## ZnT86D LD23375p, Drosophila melanogaster

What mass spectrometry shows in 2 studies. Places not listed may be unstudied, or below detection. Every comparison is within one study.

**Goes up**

  Lsp2 knockdown vs control [Drosophila melanogaster prepupae]: 1.7× (n=6)

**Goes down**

  salm knockdown vs wild type [indirect flight muscles of adult Drosophila melanogaster]: 1.7× (n=2)

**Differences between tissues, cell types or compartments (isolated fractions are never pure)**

  jump muscle vs flight muscle [Drosophila melanogaster]: 2.1× lower (n=2)